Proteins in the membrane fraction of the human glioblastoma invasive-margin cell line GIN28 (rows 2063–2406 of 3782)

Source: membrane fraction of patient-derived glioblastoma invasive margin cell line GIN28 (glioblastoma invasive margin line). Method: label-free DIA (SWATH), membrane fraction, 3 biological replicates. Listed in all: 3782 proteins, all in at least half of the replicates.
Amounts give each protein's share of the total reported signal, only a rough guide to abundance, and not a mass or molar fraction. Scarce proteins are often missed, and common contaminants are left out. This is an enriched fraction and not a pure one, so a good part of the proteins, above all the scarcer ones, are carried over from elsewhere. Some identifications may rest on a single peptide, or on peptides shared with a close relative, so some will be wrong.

Symbol	Description	Share (ppm)	Found in
BMP1	Bone morphogenetic protein 1	60	3/3
MPRIP	Myosin phosphatase Rho-interacting protein	60	3/3
PRNP	Major prion protein	60	3/3
FHL2	Four and a half LIM domains protein 2	60	3/3
GOT1	Aspartate aminotransferase, cytoplasmic	60	3/3
MACROD1	ADP-ribose glycohydrolase MACROD1	60	3/3
CAMK2G	Calcium/calmodulin-dependent protein kinase type II subunit gamma	60	3/3
LUC7L	Putative RNA-binding protein Luc7-like 1	60	3/3
STC2	Stanniocalcin-2	60	3/3
TMEM263	Transmembrane protein 263	60	3/3
TRIP12	E3 ubiquitin-protein ligase TRIP12	60	3/3
MRPS21	Small ribosomal subunit protein bS21m	60	3/3
NAPG	Gamma-soluble NSF attachment protein	60	3/3
COG6	Conserved oligomeric Golgi complex subunit 6	60	2/3
PSMB10	Proteasome subunit beta type-10	60	3/3
GGCX	Vitamin K-dependent gamma-carboxylase	60	3/3
UROD	Uroporphyrinogen decarboxylase	59	3/3
ACO1	Cytoplasmic aconitate hydratase	59	3/3
MRPL41	Large ribosomal subunit protein mL41	59	3/3
SF3A3	Splicing factor 3A subunit 3	59	3/3
DYNLL1	Dynein light chain 1, cytoplasmic	59	3/3
POLRMT	DNA-directed RNA polymerase, mitochondrial	59	3/3
PODXL	Podocalyxin	59	2/3
ETFDH	Electron transfer flavoprotein-ubiquinone oxidoreductase, mitochondrial	59	3/3
MESD	LRP chaperone MESD	59	3/3
GPAT3	Glycerol-3-phosphate acyltransferase 3	59	2/3
TCOF1	Treacle protein	59	3/3
CHMP1A	Charged multivesicular body protein 1a	59	3/3
RAB9A	Ras-related protein Rab-9A	59	3/3
AASS	Alpha-aminoadipic semialdehyde synthase, mitochondrial	59	3/3
CD2AP	CD2-associated protein	58	3/3
HIP1	Huntingtin-interacting protein 1	58	3/3
DEK	Protein DEK	58	3/3
ARMCX1	Armadillo repeat-containing X-linked protein 1	58	3/3
RRAGA	Ras-related GTP-binding protein A	58	3/3
PPME1	Protein phosphatase methylesterase 1	58	3/3
SLC33A1	Acetyl-coenzyme A transporter 1	58	3/3
WASHC5	WASH complex subunit 5	58	3/3
GSTM3	Glutathione S-transferase Mu 3	58	3/3
MMGT1	ER membrane protein complex subunit 5	58	3/3
DHRS4	Dehydrogenase/reductase SDR family member 4	58	3/3
PSAP	Prosaposin	58	3/3
RARS2	Probable arginine--tRNA ligase, mitochondrial	58	3/3
ZDHHC20	Palmitoyltransferase ZDHHC20	58	3/3
SUMF2	Inactive C-alpha-formylglycine-generating enzyme 2	57	3/3
CLCC1	Chloride channel CLIC-like protein 1	57	3/3
PDS5A	Sister chromatid cohesion protein PDS5 homolog A	57	3/3
LEMD2	LEM domain-containing protein 2	57	3/3
DDX46	Probable ATP-dependent RNA helicase DDX46	57	3/3
ALG1	Chitobiosyldiphosphodolichol beta-mannosyltransferase	57	3/3
SRSF5	Serine/arginine-rich splicing factor 5	57	3/3
ABHD16A	Phosphatidylserine lipase ABHD16A	57	3/3
VPS45	Vacuolar protein sorting-associated protein 45	57	3/3
CCDC22	Coiled-coil domain-containing protein 22	57	3/3
COPS3	COP9 signalosome complex subunit 3	57	3/3
AKR1C3	Aldo-keto reductase family 1 member C3	57	3/3
POGLUT3	Protein O-glucosyltransferase 3	57	3/3
MPST	3-mercaptopyruvate sulfurtransferase	57	3/3
AP3S1	AP-3 complex subunit sigma-1	57	3/3
SHMT1	Serine hydroxymethyltransferase, cytosolic	57	3/3
SLC7A11	Cystine/glutamate transporter	57	2/3
NTPCR	Cancer-related nucleoside-triphosphatase	57	3/3
ATP6V1C1	V-type proton ATPase subunit C 1	56	3/3
FMC1	Protein FMC1 homolog	56	3/3
CPSF7	Cleavage and polyadenylation specificity factor subunit 7	56	3/3
WBP2	WW domain-binding protein 2	56	3/3
SNRPGP15/SNRPG	Putative small nuclear ribonucleoprotein G-like protein 15	56	3/3
EXOC3	Exocyst complex component 3	56	3/3
ENPP1	Ectonucleotide pyrophosphatase/phosphodiesterase family member 1	56	3/3
EDC3	Enhancer of mRNA-decapping protein 3	56	3/3
DHX36	ATP-dependent DNA/RNA helicase DHX36	56	3/3
SMC1A	Structural maintenance of chromosomes protein 1A	56	3/3
RAB27A	Ras-related protein Rab-27A	56	3/3
MYO18A	Unconventional myosin-XVIIIa	56	3/3
AP1S1	AP-1 complex subunit sigma-1A	56	3/3
ADPRS	ADP-ribosylhydrolase ARH3	56	3/3
SNRPD1	Small nuclear ribonucleoprotein Sm D1	56	3/3
CDC5L	Cell division cycle 5-like protein	56	3/3
ISOC2	Isochorismatase domain-containing protein 2	56	3/3
PLA2G4A	Cytosolic phospholipase A2	56	3/3
TK1	Thymidine kinase, cytosolic	56	3/3
EMC4	ER membrane protein complex subunit 4	56	3/3
APPL1	DCC-interacting protein 13-alpha	56	3/3
PDK1	[Pyruvate dehydrogenase (acetyl-transferring)] kinase isozyme 1, mitochondrial	56	3/3
YIF1B	Protein YIF1B	56	3/3
MRPL47	Large ribosomal subunit protein uL29m	56	3/3
SLC44A1	Choline transporter-like protein 1	56	3/3
MCUR1	Mitochondrial calcium uniporter regulator 1	56	3/3
VPS35L	VPS35 endosomal protein-sorting factor-like	56	3/3
NCBP1	Nuclear cap-binding protein subunit 1	56	3/3
CAD	Multifunctional protein CAD	56	3/3
STK10	Serine/threonine-protein kinase 10	56	3/3
NOP58	Nucleolar protein 58	56	3/3
HMGCS1	Hydroxymethylglutaryl-CoA synthase, cytoplasmic	56	3/3
BAX	Apoptosis regulator BAX	55	3/3
CTH	Cystathionine gamma-lyase	55	3/3
GNL3	Guanine nucleotide-binding protein-like 3	55	3/3
SMC3	Structural maintenance of chromosomes protein 3	55	3/3
C3	Complement C3	55	3/3
LUM	Lumican	55	3/3
SNRPA	U1 small nuclear ribonucleoprotein A	55	3/3
SRRT	Serrate RNA effector molecule homolog	55	3/3
ANO6	Anoctamin-6	55	3/3
PITPNA	Phosphatidylinositol transfer protein alpha isoform	55	3/3
RASA3	Ras GTPase-activating protein 3	55	3/3
IST1	IST1 homolog	55	3/3
PREB	Guanine nucleotide-exchange factor SEC12	55	3/3
ASPSCR1	Tether containing UBX domain for GLUT4	55	3/3
DNPEP	Aspartyl aminopeptidase	55	3/3
NUP93	Nuclear pore complex protein Nup93	55	3/3
ARFIP1	Arfaptin-1	55	2/3
ZNF512	Zinc finger protein 512	54	2/3
QPCTL	Glutaminyl-peptide cyclotransferase-like protein	54	3/3
VTI1B	Vesicle transport through interaction with t-SNAREs homolog 1B	54	3/3
KIF2A	Kinesin-like protein KIF2A	54	3/3
EXTL2	Exostosin-like 2	54	2/3
MRE11	Double-strand break repair protein MRE11	54	3/3
LSM4	U6 snRNA-associated Sm-like protein LSm4	54	3/3
GIT2	ARF GTPase-activating protein GIT2	54	2/3
NUP155	Nuclear pore complex protein Nup155	54	3/3
PPP1CC	Serine/threonine-protein phosphatase PP1-gamma catalytic subunit	54	3/3
ARMC10	Armadillo repeat-containing protein 10	54	3/3
DDX39A	ATP-dependent RNA helicase DDX39A	54	2/3
TJP2	Tight junction protein 2	54	3/3
PTGR1	Prostaglandin reductase 1	54	3/3
ZNF598	E3 ubiquitin-protein ligase ZNF598	54	3/3
TMEM87A	Transmembrane protein 87A	54	3/3
MAN1B1	Endoplasmic reticulum mannosyl-oligosaccharide 1,2-alpha-mannosidase	54	3/3
ANLN	Anillin	54	3/3
ABHD14B	Putative protein-lysine deacylase ABHD14B	54	3/3
ISG15	Ubiquitin-like protein ISG15	54	3/3
BCAM	Basal cell adhesion molecule	54	3/3
NIP7	60S ribosome subunit biogenesis protein NIP7 homolog	53	3/3
ZNF207	BUB3-interacting and GLEBS motif-containing protein ZNF207	53	3/3
CMTM6	CKLF-like MARVEL transmembrane domain-containing protein 6	53	3/3
MAN1A1	Mannosyl-oligosaccharide 1,2-alpha-mannosidase IA	53	3/3
HSDL1	Inactive hydroxysteroid dehydrogenase-like protein 1	53	3/3
ALDH3A2	Aldehyde dehydrogenase family 3 member A2	53	3/3
KRTCAP2	Dolichyl-diphosphooligosaccharide--protein glycosyltransferase subunit KCP2	53	3/3
HMBS	Porphobilinogen deaminase	53	3/3
RDH14	Retinol dehydrogenase 14	53	3/3
PREP	Prolyl endopeptidase	53	3/3
MPZL1	Myelin protein zero-like protein 1	53	3/3
ADGRE5	Adhesion G protein-coupled receptor E5	53	3/3
SOAT1	Sterol O-acyltransferase 1	53	3/3
ATP6V1D	V-type proton ATPase subunit D	53	3/3
LAMC1	Laminin subunit gamma-1	53	3/3
IDE	Insulin-degrading enzyme	53	3/3
COL3A1	Collagen alpha-1(III) chain	53	3/3
ATOX1	Copper transport protein ATOX1	53	3/3
UBXN6	UBX domain-containing protein 6	53	3/3
TIMP3	Metalloproteinase inhibitor 3	53	2/3
SLC38A1	Sodium-coupled neutral amino acid symporter 1	53	3/3
SH3KBP1	SH3 domain-containing kinase-binding protein 1	53	3/3
EFTUD2	116 kDa U5 small nuclear ribonucleoprotein component	52	3/3
LCLAT1	Lysocardiolipin acyltransferase 1	52	3/3
GET1	Guided entry of tail-anchored proteins factor 1	52	3/3
SIRPA	Tyrosine-protein phosphatase non-receptor type substrate 1	52	3/3
ELOVL1	Very long chain fatty acid elongase 1	52	3/3
CAB39	Calcium-binding protein 39	52	3/3
PFKM	ATP-dependent 6-phosphofructokinase, muscle type	52	3/3
TSN	Translin	52	3/3
ATL2	Atlastin-2	52	3/3
RAD23A	UV excision repair protein RAD23 homolog A	52	3/3
ABHD11	sn-1-specific diacylglycerol lipase ABHD11	52	3/3
PRC1	Protein regulator of cytokinesis 1	52	3/3
SNRPA1	U2 small nuclear ribonucleoprotein A'	52	3/3
EARS2	Nondiscriminating glutamyl-tRNA synthetase EARS2, mitochondrial	52	3/3
NOL6	Nucleolar protein 6	52	3/3
SGSH	N-sulphoglucosamine sulphohydrolase	52	3/3
NTMT1	N-terminal Xaa-Pro-Lys N-methyltransferase 1	52	3/3
CRYBG1	Beta/gamma crystallin domain-containing protein 1	52	3/3
MICU2	Calcium uptake protein 2, mitochondrial	52	3/3
EDC4	Enhancer of mRNA-decapping protein 4	52	3/3
NUFIP2	FMR1-interacting protein NUFIP2	52	3/3
SNX17	Sorting nexin-17	52	3/3
CSNK1G3	Casein kinase I isoform gamma-3	52	3/3
UMPS	Uridine 5'-monophosphate synthase	52	3/3
PYGM	Glycogen phosphorylase, muscle form	52	3/3
USE1	Vesicle transport protein USE1	52	3/3
SH3GLB1	Endophilin-B1	51	3/3
ALG11	GDP-Man:Man(3)GlcNAc(2)-PP-Dol alpha-1,2-mannosyltransferase	51	3/3
MGAT2	Alpha-1,6-mannosyl-glycoprotein 2-beta-N-acetylglucosaminyltransferase	51	3/3
FRG1	Protein FRG1	51	3/3
COX15	Heme A synthase COX15	51	3/3
RALY	RNA-binding protein Raly	51	3/3
PML	Protein PML	51	3/3
BAG6	Large proline-rich protein BAG6	51	3/3
EIF1AY	Eukaryotic translation initiation factor 1A, Y-chromosomal	51	3/3
RUSF1	RUS family member 1	51	3/3
RBM39	RNA-binding protein 39	51	3/3
NDUFC2	NADH dehydrogenase [ubiquinone] 1 subunit C2	51	3/3
TSR1	Pre-rRNA-processing protein TSR1 homolog	51	3/3
PRKRA	Interferon-inducible double-stranded RNA-dependent protein kinase activator A	51	3/3
UBE2G2	Ubiquitin-conjugating enzyme E2 G2	51	3/3
MMS19	MMS19 nucleotide excision repair protein homolog	51	3/3
GALK1	Galactokinase	51	3/3
TNFAIP2	Tumor necrosis factor alpha-induced protein 2	51	3/3
ACADSB	Short/branched chain specific acyl-CoA dehydrogenase, mitochondrial	51	3/3
ATP6AP2	Renin receptor	51	3/3
AP3M1	AP-3 complex subunit mu-1	51	3/3
VAMP5	Vesicle-associated membrane protein 5	50	3/3
EXOSC5	Exosome complex component RRP46	50	3/3
TRIM16	Tripartite motif-containing protein 16	50	3/3
MRPL14	Large ribosomal subunit protein uL14m	50	3/3
MMAB	Corrinoid adenosyltransferase MMAB	50	3/3
DHX8	ATP-dependent RNA helicase DHX8	50	2/3
CRK	Adapter molecule crk	50	3/3
TLN2	Talin-2	50	3/3
SERF2	Small EDRK-rich factor 2	50	3/3
SF3A1	Splicing factor 3A subunit 1	50	3/3
FOXRED1	FAD-dependent oxidoreductase domain-containing protein 1	50	3/3
SORD	Sorbitol dehydrogenase	50	3/3
DDX20	Probable ATP-dependent RNA helicase DDX20	50	2/3
CC2D1B	Coiled-coil and C2 domain-containing protein 1B	50	3/3
SPPL2A	Signal peptide peptidase-like 2A	50	3/3
ENO2	Gamma-enolase	50	3/3
NDUFB7	NADH dehydrogenase [ubiquinone] 1 beta subcomplex subunit 7	50	3/3
PTPRK	Receptor-type tyrosine-protein phosphatase kappa	50	3/3
TSNAX	Translin-associated protein X	50	3/3
SLC12A9	Solute carrier family 12 member 9	50	3/3
TRIM47	E3 ubiquitin-protein ligase TRIM47	50	3/3
TMEM167B	Protein kish-B	50	3/3
ACOT1	Acyl-coenzyme A thioesterase 1	50	3/3
NADK2	NAD kinase 2, mitochondrial	50	3/3
NUDT3	Diphosphoinositol polyphosphate phosphohydrolase 1	50	3/3
SLC6A6	Sodium- and chloride-dependent taurine transporter	50	3/3
FAHD2A	Oxaloacetate tautomerase FAHD2A, mitochondrial	50	3/3
SLC30A6	Zinc transporter 6	49	2/3
MRPS15	Small ribosomal subunit protein uS15m	49	3/3
MRPL55	Large ribosomal subunit protein mL55	49	3/3
TST	Thiosulfate sulfurtransferase	49	3/3
RBM28	RNA-binding protein 28	49	3/3
ME3	NADP-dependent malic enzyme, mitochondrial	49	3/3
EXOSC4	Exosome complex component RRP41	49	3/3
RPLP1	Large ribosomal subunit protein P1	49	3/3
WDR82	WD repeat-containing protein 82	49	3/3
NUMA1	Nuclear mitotic apparatus protein 1	49	3/3
CPNE2	Copine-2	49	3/3
MRPL46	Large ribosomal subunit protein mL46	49	3/3
VLDLR	Very low-density lipoprotein receptor	49	2/3
BRIX1	Ribosome biogenesis protein BRX1 homolog	49	3/3
SPTLC2	Serine palmitoyltransferase 2	49	3/3
NEXN	Nexilin	49	3/3
DPY19L1	Protein C-mannosyl-transferase DPY19L1	49	3/3
SNAP23	Synaptosomal-associated protein 23	49	3/3
AGPAT1	1-acyl-sn-glycerol-3-phosphate acyltransferase alpha	49	3/3
GSDME	Gasdermin-E	49	3/3
GPC6	Glypican-6	49	3/3
ADAR	Double-stranded RNA-specific adenosine deaminase	49	3/3
ACVR1	Activin receptor type-1	49	3/3
MARCHF5	E3 ubiquitin-protein ligase MARCHF5	49	3/3
UBA5	Ubiquitin-like modifier-activating enzyme 5	49	3/3
POLR1C	DNA-directed RNA polymerases I and III subunit RPAC1	49	3/3
NEK7	Serine/threonine-protein kinase Nek7	49	3/3
HSPBP1	Hsp70-binding protein 1	49	3/3
LPCAT3	Lysophospholipid acyltransferase 5	49	3/3
SF3B2	Splicing factor 3B subunit 2	49	3/3
CUL3	Cullin-3	48	3/3
CASP3	Caspase-3	48	3/3
PNPLA6	Patatin-like phospholipase domain-containing protein 6	48	3/3
HEBP1	Heme-binding protein 1	48	3/3
XPO5	Exportin-5	48	3/3
MECR	Enoyl-[acyl-carrier-protein] reductase, mitochondrial	48	3/3
COPE	Coatomer subunit epsilon	48	3/3
SSRP1	FACT complex subunit SSRP1	48	3/3
LUZP1	Leucine zipper protein 1	48	3/3
SYNJ2	Synaptojanin-2	48	3/3
KIRREL1	Kin of IRRE-like protein 1	48	3/3
CPSF6	Cleavage and polyadenylation specificity factor subunit 6	48	3/3
CHMP1B	Charged multivesicular body protein 1b	48	2/3
QTRT2	Queuine tRNA-ribosyltransferase accessory subunit 2	48	3/3
BCAP29	B-cell receptor-associated protein 29	48	3/3
DDX54	ATP-dependent RNA helicase DDX54	48	3/3
CANT1	Soluble calcium-activated nucleotidase 1	48	3/3
LRRC8A	Volume-regulated anion channel subunit LRRC8A	48	3/3
LBR	Delta(14)-sterol reductase LBR	48	3/3
ERG28	Ergosterol biosynthetic protein 28 homolog	48	3/3
IL1RAP	Interleukin-1 receptor accessory protein	48	3/3
PHF6	PHD finger protein 6	48	3/3
SELENOT	Thioredoxin reductase-like selenoprotein T	48	3/3
GYG1	Glycogenin-1	47	3/3
NFS1	Cysteine desulfurase	47	3/3
CAP2	Adenylyl cyclase-associated protein 2	47	3/3
NUDT5	ADP-sugar pyrophosphatase	47	3/3
SDF2	Stromal cell-derived factor 2	47	3/3
PSEN1	Presenilin-1	47	3/3
NXF1	Nuclear RNA export factor 1	47	3/3
NUDT16L1	Tudor-interacting repair regulator protein	47	3/3
FHOD1	FH1/FH2 domain-containing protein 1	47	3/3
MRPS18A	Large ribosomal subunit protein mL66	47	3/3
UBE2D1/UBE2D4	Ubiquitin-conjugating enzyme E2 D1	47	2/3
DCTD	Deoxycytidylate deaminase	47	3/3
SUMO1	Small ubiquitin-related modifier 1	47	2/3
GSTZ1	Maleylacetoacetate isomerase	47	3/3
MCU	Calcium uniporter protein, mitochondrial	47	3/3
SHC1	SHC-transforming protein 1	47	2/3
SPATS2L	SPATS2-like protein	47	3/3
HAT1	Histone acetyltransferase type B catalytic subunit	47	3/3
PITHD1	PITH domain-containing protein 1	47	3/3
DNM1L	Dynamin-1-like protein	47	3/3
POLR2B	DNA-directed RNA polymerase II subunit RPB2	47	3/3
PRPSAP2	Phosphoribosyl pyrophosphate synthase-associated protein 2	47	3/3
TATDN1	Deoxyribonuclease TATDN1	47	3/3
FUT8	Alpha-(1,6)-fucosyltransferase	47	2/3
SPECC1L	Cytospin-A	47	3/3
FGF2	Fibroblast growth factor 2	47	3/3
RETSAT	All-trans-retinol 13,14-reductase	46	3/3
TXLNG	Gamma-taxilin	46	3/3
MRPL9	Large ribosomal subunit protein bL9m	46	3/3
POMK	Protein O-mannose kinase	46	3/3
PPIG	Peptidyl-prolyl cis-trans isomerase G	46	3/3
LYRM4	LYR motif-containing protein 4	46	3/3
LSM6	U6 snRNA-associated Sm-like protein LSm6	46	3/3
NCAPD2	Condensin complex subunit 1	46	3/3
LYPLA2	Acyl-protein thioesterase 2	46	3/3
ATPAF1	ATP synthase mitochondrial F1 complex assembly factor 1	46	3/3
PCCB	Propionyl-CoA carboxylase beta chain, mitochondrial	46	3/3
NFU1	NFU1 iron-sulfur cluster scaffold homolog, mitochondrial	46	3/3
MRPL49	Large ribosomal subunit protein mL49	46	3/3
XRCC1	DNA repair protein XRCC1	46	3/3
DNAJC16	DnaJ homolog subfamily C member 16	46	3/3
ARMCX2	Armadillo repeat-containing X-linked protein 2	46	3/3
WDR77	Methylosome protein WDR77	46	3/3
CCDC25	Coiled-coil domain-containing protein 25	46	3/3
TXN2	Thioredoxin, mitochondrial	46	3/3
EPB41	Protein 4.1	46	3/3
GPR89A/GPR89B	Golgi pH regulator A	46	3/3
MRPL1	Large ribosomal subunit protein uL1m	45	3/3
BACC1	BPTF-associated chromatin complex component 1	45	3/3
MRPS30	Large ribosomal subunit protein mL65	45	3/3
GIPC1	PDZ domain-containing protein GIPC1	45	3/3
LDLR	Low-density lipoprotein receptor	45	3/3
RAD50	DNA repair protein RAD50	45	3/3
RWDD1	RWD domain-containing protein 1	45	3/3
KCT2	Keratinocyte-associated transmembrane protein 2	45	3/3
TRIP13	Pachytene checkpoint protein 2 homolog	45	3/3
PACSIN3	Protein kinase C and casein kinase substrate in neurons protein 3	45	3/3
PRPF8	Pre-mRNA-processing-splicing factor 8	45	3/3
DYNLT1	Dynein light chain Tctex-type 1	45	3/3
SMAP2	Stromal membrane-associated protein 2	45	3/3
POGLUT1	Protein O-glucosyltransferase 1	45	3/3
ALG9	Alpha-1,2-mannosyltransferase ALG9	45	3/3
SLC25A15	Mitochondrial ornithine transporter 1	45	3/3